Drosophila melanogaster Vacuolar ATPase assembly integral membrane protein VMA21 homolog (CG5969) [Q9VPE4]

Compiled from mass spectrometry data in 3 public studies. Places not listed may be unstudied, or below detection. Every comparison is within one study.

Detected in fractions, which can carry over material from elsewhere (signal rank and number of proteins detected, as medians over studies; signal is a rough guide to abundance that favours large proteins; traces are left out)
* L2-4 cells, membranes: #730 of 3900 (1 study)
* L2-4 cells, final pellet: #850 of 3300 (1 study)
* L2-4 cells, chromatin: #940 of 3400 (1 study)
* L2-4 cells, soluble nuclear extract: #1000 of 3800 (1 study)

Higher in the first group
* wing imaginal discs of third-instar larvae of Drosophila melanogaster | RpS3 heterozygous mutant vs wild type | 1.6-fold (n=3)

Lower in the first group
* dissected guts of adult female Drosophila melanogaster | P. entomophila infection (16 h) vs uninfected | 2.3-fold (n=5)